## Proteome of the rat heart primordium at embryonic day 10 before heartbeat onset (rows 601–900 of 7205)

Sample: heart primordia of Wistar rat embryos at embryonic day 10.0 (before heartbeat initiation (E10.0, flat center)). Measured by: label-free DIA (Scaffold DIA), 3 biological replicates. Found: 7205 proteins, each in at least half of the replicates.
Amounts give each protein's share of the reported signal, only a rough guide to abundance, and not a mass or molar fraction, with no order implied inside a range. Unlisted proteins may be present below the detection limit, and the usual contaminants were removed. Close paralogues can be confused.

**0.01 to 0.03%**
{"Gene": "A1bg", "Description": "Alpha-1B-glycoprotein"}
{"Gene": "Acaca", "Description": "Acetyl-CoA carboxylase 1"}
{"Gene": "Acad9", "Description": "Complex I assembly factor ACAD9, mitochondrial"}
{"Gene": "Acp1", "Description": "Low molecular weight phosphotyrosine protein phosphatase"}
{"Gene": "Actr3", "Description": "Actin-related protein 3"}
{"Gene": "Adnp", "Description": "Activity-dependent neuroprotector homeobox protein"}
{"Gene": "Adsl", "Description": "Adenylosuccinate lyase"}
{"Gene": "Afdn", "Description": "Afadin"}
{"Gene": "Ahctf1", "Description": "AT hook-containing transcription factor 1"}
{"Gene": "Aifm1", "Description": "Apoptosis-inducing factor 1, mitochondrial"}
{"Gene": "Ak2", "Description": "Adenylate kinase 2, mitochondrial"}
{"Gene": "Aldh18a1", "Description": "Delta-1-pyrroline-5-carboxylate synthase"}
{"Gene": "Aldh7a1", "Description": "Alpha-aminoadipic semialdehyde dehydrogenase"}
{"Gene": "Alyref", "Description": "Aly/REF export factor"}
{"Gene": "Anxa5", "Description": "Annexin A5"}
{"Gene": "Ap2a1", "Description": "AP-2 complex subunit alpha"}
{"Gene": "Ap2a2", "Description": "AP-2 complex subunit alpha-2"}
{"Gene": "Ap2b1", "Description": "AP-2 complex subunit beta"}
{"Gene": "Ap2m1", "Description": "AP-2 complex subunit mu"}
{"Gene": "Apeh", "Description": "Acylamino-acid-releasing enzyme"}
{"Gene": "Aqr", "Description": "RNA helicase aquarius"}
{"Gene": "Arf5", "Description": "ADP-ribosylation factor 5"}
{"Gene": "Arhgef2", "Description": "Rho guanine nucleotide exchange factor 2"}
{"Gene": "Atad3a", "Description": "ATPase family AAA domain-containing protein 3A"}
{"Gene": "Atp5pb", "Description": "ATP synthase peripheral stalk subunit b, mitochondrial"}
{"Gene": "Atp5pd", "Description": "ATP synthase peripheral stalk subunit d, mitochondrial"}
{"Gene": "Atp6v1a", "Description": "H(+)-transporting two-sector ATPase"}
{"Gene": "Atp6v1b2", "Description": "V-type proton ATPase subunit B, brain isoform"}
{"Gene": "Atxn2l", "Description": "Ataxin 2-like"}
{"Gene": "Bag6", "Description": "Large proline-rich protein BAG6"}
{"Gene": "Basp1", "Description": "Brain acid soluble protein 1"}
{"Gene": "Baz1b", "Description": "Bromodomain adjacent to zinc finger domain protein 1B"}
{"Gene": "Blmh", "Description": "Bleomycin hydrolase"}
{"Gene": "Bub3", "Description": "BUB3 mitotic checkpoint protein"}
{"Gene": "C1qbp", "Description": "Complement component 1 Q subcomponent-binding protein, mitochondrial"}
{"Gene": "Cand2", "Description": "Cullin-associated NEDD8-dissociated protein 2"}
{"Gene": "Cars", "Description": "Cysteinyl-tRNA synthetase"}
{"Gene": "Cbx1", "Description": "Chromobox 1"}
{"Gene": "Ccdc47", "Description": "PAT complex subunit CCDC47"}
{"Gene": "Ccdc6", "Description": "Coiled-coil domain-containing 6"}
{"Gene": "Cdc42", "Description": "Cell division control protein 42 homolog"}
{"Gene": "Cdc5l", "Description": "Cell division cycle 5-like protein"}
{"Gene": "Cdc73", "Description": "Parafibromin"}
{"Gene": "Cdk4", "Description": "Cyclin-dependent kinase 4"}
{"Gene": "Chordc1", "Description": "Cysteine and histidine-rich domain-containing protein 1"}
{"Gene": "Ckap4", "Description": "Cytoskeleton-associated protein 4"}
{"Gene": "Clns1a", "Description": "Methylosome subunit pICln"}
{"Gene": "Clta", "Description": "Clathrin light chain A"}
{"Gene": "Col18a1", "Description": "Collagen type XVIII alpha 1 chain"}
{"Gene": "Copg1", "Description": "Coatomer subunit gamma-1"}
{"Gene": "Cops4", "Description": "COP9 signalosome complex subunit 4"}
{"Gene": "Coro1c", "Description": "Coronin"}
{"Gene": "Cpsf3", "Description": "Cleavage and polyadenylation specificity factor 3, isoform CRA_a"}
{"Gene": "Cpsf6", "Description": "Cleavage and polyadenylation specificity factor subunit 6"}
{"Gene": "Crkl", "Description": "Crk-like protein"}
{"Gene": "Crmp1", "Description": "Dihydropyrimidinase-related protein 1"}
{"Gene": "Csnk2a1", "Description": "Casein kinase II subunit alpha"}
{"Gene": "Csrp2", "Description": "Cysteine and glycine-rich protein 2"}
{"Gene": "Ctnnb1", "Description": "Catenin beta-1"}
{"Gene": "Ctsb", "Description": "Cathepsin B"}
{"Gene": "Ctsz", "Description": "Cathepsin Z"}
{"Gene": "Cul1", "Description": "Cul1 protein"}
{"Gene": "Cul2", "Description": "Cullin 2"}
{"Gene": "Cul3", "Description": "Cullin-3"}
{"Gene": "Dazap1", "Description": "DAZ associated protein 1, isoform CRA_a"}
{"Gene": "Ddost", "Description": "Dolichyl-diphosphooligosaccharide--protein glycosyltransferase 48 kDa subunit"}
{"Gene": "Ddx27", "Description": "RNA helicase"}
{"Gene": "Ddx39a", "Description": "ATP-dependent RNA helicase DDX39A"}
{"Gene": "Dek", "Description": "Protein DEK"}
{"Gene": "Dis3", "Description": "DIS3 homolog, exosome endoribonuclease and 3'-5' exoribonuclease"}
{"Gene": "Dkc1", "Description": "H/ACA ribonucleoprotein complex subunit DKC1"}
{"Gene": "Dnajc2", "Description": "DnaJ homolog subfamily C member 2"}
{"Gene": "Dnajc9", "Description": "DnaJ (Hsp40) homolog, subfamily C, member 9 (Predicted)"}
{"Gene": "Dnmt3a", "Description": "DNA (cytosine-5)-methyltransferase 3A"}
{"Gene": "Dnmt3b", "Description": "DNA (cytosine-5-)-methyltransferase"}
{"Gene": "Dnpep", "Description": "Aspartyl aminopeptidase"}
{"Gene": "Drg1", "Description": "Developmentally-regulated GTP-binding protein 1"}
{"Gene": "Eef1b2", "Description": "Elongation factor 1-beta"}
{"Gene": "Ehd1", "Description": "EH domain-containing protein 1"}
{"Gene": "Eif1", "Description": "Eukaryotic translation initiation factor 1"}
{"Gene": "Eif2a", "Description": "Eukaryotic translation initiation factor 2A"}
{"Gene": "Eif3g", "Description": "Eukaryotic translation initiation factor 3 subunit G"}
{"Gene": "Eif3k", "Description": "Eukaryotic translation initiation factor 3 subunit K"}
{"Gene": "Eif3m", "Description": "Eukaryotic translation initiation factor 3 subunit M"}
{"Gene": "Eif4b", "Description": "Eukaryotic translation initiation factor 4B"}
{"Gene": "Eif4e", "Description": "Eukaryotic translation initiation factor 4E"}
{"Gene": "Eif5", "Description": "Eukaryotic translation initiation factor 5"}
{"Gene": "Eif6", "Description": "Eukaryotic translation initiation factor 6"}
{"Gene": "Eml4", "Description": "EMAP-like 4"}
{"Gene": "Epb41", "Description": "Protein 4.1"}
{"Gene": "Epb41l2", "Description": "Erythrocyte membrane protein band 4.1-like 2"}
{"Gene": "Ezr", "Description": "Ezrin"}
{"Gene": "Fdps", "Description": "Farnesyl pyrophosphate synthase"}
{"Gene": "Fh", "Description": "Fumarate hydratase, mitochondrial"}
{"Gene": "Fhl1", "Description": "Four and a half LIM domains protein 1"}
{"Gene": "Frem2", "Description": "FRAS1-related extracellular matrix 2"}
{"Gene": "Fxr1", "Description": "RNA-binding protein FXR1"}
{"Gene": "G3bp2", "Description": "G3BP stress granule assembly factor 2"}
{"Gene": "Gar1", "Description": "H/ACA ribonucleoprotein complex subunit 1"}
{"Gene": "Gatad2a", "Description": "GATA zinc finger domain-containing 2A"}
{"Gene": "Gatm", "Description": "Glycine amidinotransferase, mitochondrial"}
{"Gene": "Gda", "Description": "Guanine deaminase"}
{"Gene": "Gemin5", "Description": "Gem (nuclear organelle)-associated protein 5"}
{"Gene": "Gldc", "Description": "Glycine cleavage system P protein"}
{"Gene": "Glod4", "Description": "Glyoxalase domain-containing protein 4"}
{"Gene": "Gm2a", "Description": "GM2 ganglioside activator"}
{"Gene": "Gsto1", "Description": "Glutathione S-transferase omega-1"}
{"Gene": "H2afy2", "Description": "Core histone macro-H2A"}
{"Gene": "Hars", "Description": "Histidine--tRNA ligase, cytoplasmic"}
{"Gene": "Hat1", "Description": "Histone acetyltransferase type B catalytic subunit"}
{"Gene": "Hdac1", "Description": "Histone deacetylase 1"}
{"Gene": "Heatr1", "Description": "HEAT repeat-containing protein 1"}
{"Gene": "Hint1", "Description": "Adenosine 5'-monophosphoramidase HINT1"}
{"Gene": "Hip1", "Description": "Huntingtin interacting protein 1, isoform CRA_a"}
{"Gene": "Hmga1", "Description": "High mobility group protein HMG-I/HMG-Y"}
{"Gene": "Hnrnpdl", "Description": "Heterogeneous nuclear ribonucleoprotein D-like"}
{"Gene": "Hnrnpul1", "Description": "Heterogeneous nuclear ribonucleoprotein U-like 1"}
{"Gene": "Hnrnpul2", "Description": "Heterogeneous nuclear ribonucleoprotein U-like 2"}
{"Gene": "Hp", "Description": "Haptoglobin"}
{"Gene": "Igg-2a", "Description": "Ig gamma-2A chain C region"}
{"Gene": "Immt", "Description": "MICOS complex subunit Mic60"}
{"Gene": "Impa1", "Description": "Inositol monophosphatase 1"}
{"Gene": "Ipo9", "Description": "Importin 9"}
{"Gene": "Kdm1a", "Description": "Lysine-specific histone demethylase"}
{"Gene": "Khdrbs1", "Description": "KH domain-containing, RNA-binding, signal transduction-associated protein 1"}
{"Gene": "Kif11", "Description": "Kinesin family member 11"}
{"Gene": "Kif15", "Description": "Kinesin-like protein KIF15"}
{"Gene": "Ktn1", "Description": "Kinectin 1"}
{"Gene": "Lamb1", "Description": "Laminin subunit beta 1"}
{"Gene": "Lamc1", "Description": "Laminin subunit gamma 1"}
{"Gene": "Lamp1", "Description": "Lysosome-associated membrane glycoprotein 1"}
{"Gene": "Lancl1", "Description": "Glutathione S-transferase LANCL1"}
{"Gene": "Larp1", "Description": "La ribonucleoprotein 1, translational regulator"}
{"Gene": "Ldhb", "Description": "L-lactate dehydrogenase B chain"}
{"Gene": "Lgals5", "Description": "Galectin-5"}
{"Gene": "Lman1", "Description": "Protein ERGIC-53"}
{"Gene": "Lman2", "Description": "Lectin, mannose-binding 2"}
{"Gene": "LOC100359600", "Description": "Importin subunit alpha"}
{"Gene": "LOC100362738", "Description": "Pyruvate kinase"}
{"Gene": "LOC100911660", "Description": "Lymphocyte-specific helicase-like"}
{"Gene": "LOC100911727", "Description": "DNA ligase"}
{"Gene": "LOC100912604", "Description": "Spermidine synthase"}
{"Gene": "LOC102553099", "Description": "N-alpha-acetyltransferase 50-like"}
{"Gene": "LOC103690005", "Description": "RCG53953, isoform CRA_a"}
{"Gene": "Lrrc40", "Description": "Leucine-rich repeat-containing 40"}
{"Gene": "Lta4h", "Description": "Leukotriene A-4 hydrolase"}
{"Gene": "Lyar", "Description": "Cell growth-regulating nucleolar protein"}
{"Gene": "Macf1", "Description": "Microtubule-actin cross-linking factor 1"}
{"Gene": "Mad2l1", "Description": "MAD2 (Mitotic arrest deficient, homolog)-like 1 (Yeast) (Predicted), isoform CRA_a"}
{"Gene": "Magoh", "Description": "Protein mago nashi homolog"}
{"Gene": "Mapk1", "Description": "Mitogen-activated protein kinase 1"}
{"Gene": "Marcksl1", "Description": "MARCKS-related protein"}
{"Gene": "Mars", "Description": "Methionine--tRNA ligase, cytoplasmic"}
{"Gene": "Mesd", "Description": "LRP chaperone MESD"}
{"Gene": "Mrto4", "Description": "Ribosome assembly factor mrt4"}
{"Gene": "Msh2", "Description": "DNA mismatch repair protein Msh2"}
{"Gene": "Mta1", "Description": "Metastasis-associated protein MTA1"}
{"Gene": "Mta2", "Description": "Metastasis-associated 1 family, member 2"}
{"Gene": "Mtrex", "Description": "Mtr4 exosome RNA helicase"}
{"Gene": "Myo1b", "Description": "Unconventional myosin-Ib"}
{"Gene": "Myo6", "Description": "Unconventional myosin-6"}
{"Gene": "Nampt", "Description": "Nicotinamide phosphoribosyltransferase"}
{"Gene": "Nap1l4", "Description": "Nucleosome assembly protein 1-like 4"}
{"Gene": "Ncbp1", "Description": "Nuclear cap-binding protein subunit 1"}
{"Gene": "Nid2", "Description": "Nidogen-2"}
{"Gene": "Nnt", "Description": "Proton-translocating NAD(P)(+) transhydrogenase"}
{"Gene": "Nop14", "Description": "NOP14 nucleolar protein"}
{"Gene": "Nsf", "Description": "Vesicle-fusing ATPase"}
{"Gene": "Nucb1", "Description": "Nucleobindin-1"}
{"Gene": "Nup133", "Description": "Nucleoporin 133"}
{"Gene": "Nup155", "Description": "Nuclear pore complex protein Nup155"}
{"Gene": "Ogt", "Description": "UDP-N-acetylglucosamine--peptide N-acetylglucosaminyltransferase 110 kDa subunit"}
{"Gene": "Otub1", "Description": "Ubiquitin thioesterase OTUB1"}
{"Gene": "Paf1", "Description": "RNA polymerase II-associated factor 1 homolog"}
{"Gene": "Pak2", "Description": "Serine/threonine-protein kinase PAK 2"}
{"Gene": "Pbdc1", "Description": "Polysaccharide biosynthesis domain-containing 1"}
{"Gene": "Pbrm1", "Description": "Polybromo 1"}
{"Gene": "Pcnp", "Description": "PEST proteolytic signal-containing nuclear protein"}
{"Gene": "Pdap1", "Description": "28 kDa heat- and acid-stable phosphoprotein"}
{"Gene": "Pdcd6ip", "Description": "Programmed cell death 6-interacting protein"}
{"Gene": "Pelp1", "Description": "Proline-, glutamic acid- and leucine-rich protein 1"}
{"Gene": "Pfdn2", "Description": "Prefoldin subunit 2"}
{"Gene": "Pfdn6", "Description": "H2-K region expressed gene 2, rat orthologue"}
{"Gene": "Pitrm1", "Description": "Pitrilysin metalloproteinase 1"}
{"Gene": "Plcg1", "Description": "1-phosphatidylinositol 4,5-bisphosphate phosphodiesterase gamma-1"}
{"Gene": "Plin3", "Description": "Perilipin"}
{"Gene": "Pnn", "Description": "Pinin"}
{"Gene": "Pold1", "Description": "DNA polymerase delta catalytic subunit"}
{"Gene": "Polr2a", "Description": "DNA-directed RNA polymerase subunit"}
{"Gene": "Polr2b", "Description": "DNA-directed RNA polymerase subunit beta"}
{"Gene": "Ppm1g", "Description": "Protein phosphatase 1G"}
{"Gene": "Ppp2r2a", "Description": "Serine/threonine-protein phosphatase 2A 55 kDa regulatory subunit B alpha isoform"}
{"Gene": "Ppp2r5d", "Description": "Serine/threonine-protein phosphatase 2A 56 kDa regulatory subunit"}
{"Gene": "Prep", "Description": "Prolyl endopeptidase"}
{"Gene": "Prkar1a", "Description": "cAMP-dependent protein kinase type I-alpha regulatory subunit"}
{"Gene": "Prkra", "Description": "Interferon-inducible double-stranded RNA-dependent protein kinase activator A"}
{"Gene": "Prmt5", "Description": "Protein arginine N-methyltransferase 5"}
{"Gene": "Prpf3", "Description": "Pre-mRNA-splicing factor 3"}
{"Gene": "Prpf6", "Description": "Pre-mRNA-processing factor 6"}
{"Gene": "Prrc2a", "Description": "Protein PRRC2A"}
{"Gene": "Psmb6", "Description": "Proteasome subunit beta type-6"}
{"Gene": "Psmb7", "Description": "Proteasome subunit beta type-7"}
{"Gene": "Psmd12", "Description": "Proteasome (Prosome, macropain) 26S subunit, non-ATPase, 12"}
{"Gene": "Psmd14", "Description": "26S proteasome regulatory subunit RPN11"}
{"Gene": "Psmd4", "Description": "26S proteasome non-ATPase regulatory subunit 4"}
{"Gene": "Psmd5", "Description": "26S proteasome non-ATPase regulatory subunit 5"}
{"Gene": "Psmd7", "Description": "Proteasome (Prosome, macropain) 26S subunit, non-ATPase, 7 (Predicted)"}
{"Gene": "Psme3", "Description": "Proteaseome (Prosome, macropain) 28 subunit, 3"}
{"Gene": "Pspc1", "Description": "Paraspeckle component 1"}
{"Gene": "Ptk7", "Description": "Protein tyrosine kinase 7"}
{"Gene": "Pxdn", "Description": "Peroxidase"}
{"Gene": "Pygb", "Description": "Glycogen phosphorylase, brain form"}
{"Gene": "Qki", "Description": "KH domain-containing RNA-binding protein QKI"}
{"Gene": "Rab18", "Description": "Ras-related protein Rab-18"}
{"Gene": "Rac1", "Description": "Ras-related C3 botulinum toxin substrate 1"}
{"Gene": "Rbm12", "Description": "Copine-1-like"}
{"Gene": "Rbm17", "Description": "Splicing factor 45"}
{"Gene": "Rbm8a", "Description": "RNA-binding protein 8A"}
{"Gene": "Rcc1", "Description": "LOC682908 protein"}
{"Gene": "Rdx", "Description": "Radixin"}
{"Gene": "Rnmt", "Description": "mRNA cap guanine-N(7) methyltransferase"}
{"Gene": "Rnpep", "Description": "Aminopeptidase B"}
{"Gene": "Rpa2", "Description": "Replication protein A 32 kDa subunit"}
{"Gene": "Rpl12", "Description": "Large ribosomal subunit protein uL11"}
{"Gene": "Rpl30l1", "Description": "60S ribosomal protein L30"}
{"Gene": "Rps24", "Description": "Small ribosomal subunit protein eS24"}
{"Gene": "Rrm2", "Description": "Ribonucleoside-diphosphate reductase subunit M2"}
{"Gene": "Rsl1d1", "Description": "Ribosomal L1 domain-containing protein 1"}
{"Gene": "Rtca", "Description": "RNA 3'-terminal phosphate cyclase"}
{"Gene": "Rtraf", "Description": "RNA transcription, translation and transport factor protein"}
{"Gene": "Sae1", "Description": "SUMO-activating enzyme subunit 1"}
{"Gene": "Sar1b", "Description": "Small COPII coat GTPase SAR1B"}
{"Gene": "Sart1", "Description": "U4/U6.U5 tri-snRNP-associated protein 1"}
{"Gene": "Sec61b", "Description": "Protein transport protein Sec61 subunit beta"}
{"Gene": "Sf1", "Description": "Splicing factor 1"}
{"Gene": "Sgta", "Description": "Small glutamine-rich tetratricopeptide repeat-containing protein alpha"}
{"Gene": "Sin3a", "Description": "SIN3 transcription regulator family member A"}
{"Gene": "Skp1", "Description": "S-phase kinase-associated protein 1"}
{"Gene": "Slc16a1", "Description": "Monocarboxylate transporter 1"}
{"Gene": "Smarca4", "Description": "SWI/SNF-related matrix-associated actin-dependent regulator of chromatin subfamily A member 4"}
{"Gene": "Smarcd1", "Description": "SWI/SNF related, matrix associated, actin dependent regulator of chromatin, subfamily d, member 1 (Predicted)"}
{"Gene": "Smarce1", "Description": "SWI/SNF-related matrix-associated actin-dependent regulator of chromatin subfamily E member 1"}
{"Gene": "Smchd1", "Description": "Structural maintenance of chromosomes flexible hinge domain-containing 1"}
{"Gene": "Smu1", "Description": "WD40 repeat-containing protein SMU1"}
{"Gene": "Snrnp40", "Description": "Small nuclear ribonucleoprotein U5 subunit 40"}
{"Gene": "Snrpf", "Description": "Sm protein F"}
{"Gene": "Snw1", "Description": "SNW domain-containing protein 1"}
{"Gene": "Snx2", "Description": "Sorting nexin-2"}
{"Gene": "Srsf2", "Description": "Serine/arginine-rich splicing factor 2"}
{"Gene": "Srsf6", "Description": "Serine/arginine-rich splicing factor 6"}
{"Gene": "Srsf9", "Description": "Serine/arginine-rich splicing factor 9"}
{"Gene": "Ssb", "Description": "Lupus La protein homolog"}
{"Gene": "Stoml2", "Description": "Stomatin-like protein 2, mitochondrial"}
{"Gene": "Sumo1", "Description": "Small ubiquitin-related modifier 1"}
{"Gene": "Supt5h", "Description": "Transcription elongation factor SPT5"}
{"Gene": "Supt6h", "Description": "Transcription elongation factor spt6"}
{"Gene": "Tagln2", "Description": "Transgelin-2"}
{"Gene": "Tcof1", "Description": "Treacle ribosome biogenesis factor 1"}
{"Gene": "Tfrc", "Description": "Transferrin receptor protein 1"}
{"Gene": "Timm13", "Description": "Mitochondrial import inner membrane translocase subunit Tim13"}
{"Gene": "Tln2", "Description": "Talin 2"}
{"Gene": "Tnpo1", "Description": "Transportin 1"}
{"Gene": "Tomm34", "Description": "Mitochondrial import receptor subunit TOM34"}
{"Gene": "Tpd52l2", "Description": "Tumor protein D54"}
{"Gene": "Tpm2", "Description": "Tropomyosin beta chain"}
{"Gene": "Tra2b", "Description": "Transformer-2 protein homolog beta"}
{"Gene": "Trip12", "Description": "E3 ubiquitin-protein ligase TRIP12"}
{"Gene": "Tsn", "Description": "Component 3 of promoter of RISC"}
{"Gene": "Ttll12", "Description": "Tubulin tyrosine ligase-like 12"}
{"Gene": "Txlna", "Description": "Taxilin alpha"}
{"Gene": "U2af2", "Description": "U2 snRNP auxiliary factor large subunit"}
{"Gene": "Uba2", "Description": "SUMO-activating enzyme subunit 2"}
{"Gene": "Uba6", "Description": "E1 ubiquitin-activating enzyme"}
{"Gene": "Ubap2l", "Description": "RCG62582, isoform CRA_b"}
{"Gene": "Ube2m", "Description": "Ubiquitin-conjugating enzyme E2M"}
{"Gene": "Ube4b", "Description": "Ubiquitination factor E4B"}
{"Gene": "Ubfd1", "Description": "Similar to D7Wsu128e protein"}
{"Gene": "Ubr5", "Description": "E3 ubiquitin-protein ligase UBR5"}
{"Gene": "Ubtf", "Description": "Nucleolar transcription factor 1"}
{"Gene": "Uhrf1", "Description": "E3 ubiquitin-protein ligase UHRF1"}
{"Gene": "Uqcrfs1", "Description": "Cytochrome b-c1 complex subunit Rieske, mitochondrial"}
{"Gene": "Uso1", "Description": "General vesicular transport factor p115"}
{"Gene": "Usp10", "Description": "Ubiquitin carboxyl-terminal hydrolase 10"}
{"Gene": "Usp14", "Description": "Ubiquitin carboxyl-terminal hydrolase"}
{"Gene": "Usp7", "Description": "Ubiquitin carboxyl-terminal hydrolase 7"}
{"Gene": "Utp20", "Description": "UTP20 small subunit processome component"}
{"Gene": "Vapa", "Description": "Vesicle-associated membrane protein-associated protein A"}
{"Gene": "Vdac3", "Description": "Non-selective voltage-gated ion channel VDAC3"}
{"Gene": "Vil1", "Description": "Villin-1"}
{"Gene": "Vps35", "Description": "Vacuolar protein sorting-associated protein 35"}
{"Gene": "Wdhd1", "Description": "WD repeat and HMG-box DNA binding protein 1 (Predicted)"}
{"Gene": "Wdr18", "Description": "WD repeat-containing protein 18"}
{"Gene": "Wdr36", "Description": "WD repeat domain 36"}
{"Gene": "Wdr77", "Description": "Methylosome protein WDR77"}
{"Gene": "Xpnpep1", "Description": "Xaa-Pro aminopeptidase 1"}
{"Gene": "Xpo5", "Description": "Exportin 5"}
{"Gene": "Xrn2", "Description": "5'-3' exoribonuclease"}
{"Gene": "Zfp207", "Description": "RCG33491, isoform CRA_b"}
{"Gene": "Zfp638", "Description": "Zinc finger protein 638"}
{"Gene": "Zyx", "Description": "Zyxin"}